Transposon Ty1-JR2 Gag-Pol polyprotein (TY1B-JR2) in Saccharomyces cerevisiae [P47100]

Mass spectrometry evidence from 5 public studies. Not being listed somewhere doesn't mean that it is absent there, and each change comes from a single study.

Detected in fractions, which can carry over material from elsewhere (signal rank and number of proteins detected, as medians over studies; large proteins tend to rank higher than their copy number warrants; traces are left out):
- cultured cells, 24,000 g pellet — rank 220 of 3400 (1 study)
- cultured cells, 12,000 g pellet — rank 260 of 3600 (1 study)
- cultured cells, 78,000 g pellet — rank 340 of 2800 (1 study)
- cultured cells, 6,000 g pellet — rank 470 of 4000 (1 study)
- cultured cells, 1,000 g pellet — rank 510 of 3900 (1 study)
- cultured cells, 3,000 g pellet — rank 550 of 3900 (1 study)

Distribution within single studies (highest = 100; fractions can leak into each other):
- fractions of cultured cells: 24,000 g pellet 100, 12,000 g pellet 89, 3,000 g pellet 59, 1,000 g pellet 58, down to cytosol 7

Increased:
- rpn4 deletion vs wild type, both untreated, in wild-type Saccharomyces cerevisiae cells grown in SCD medium: 2.1x (n=4)
- nitrogen limitation (C/N 50) vs carbon limitation, in Saccharomyces cerevisiae chemostat cultures at dilution rate 0.2 per hour: 1.5x (n=2)
- nitrogen limitation (C/N 115) vs carbon limitation, in Saccharomyces cerevisiae chemostat cultures at dilution rate 0.2 per hour: 2.1x (n=2)

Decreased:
- tunicamycin (4 h) vs untreated, in rpn4 deletion cells, in wild-type Saccharomyces cerevisiae cells grown in SCD medium: 5.2x (n=4)
- heat stress (39 C) vs unstressed, in formaldehyde cross-linked total lysate (low-speed clarified) of Saccharomyces cerevisiae cells expressing Myc-tagged Tpk3: 1.7x (n=3)
- 2 ug/ml tunicamycin (3 h) vs untreated, in whole-cell homogenate of Saccharomyces cerevisiae (strain SSY122) cells grown in SCD medium: quantified only in untreated (n=3)

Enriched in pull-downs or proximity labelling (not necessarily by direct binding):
- HA-PUB1 WT pull-down vs background control pull-down, in anti-HA pull-downs from Saccharomyces cerevisiae cell lysates: 4.2x (n=5)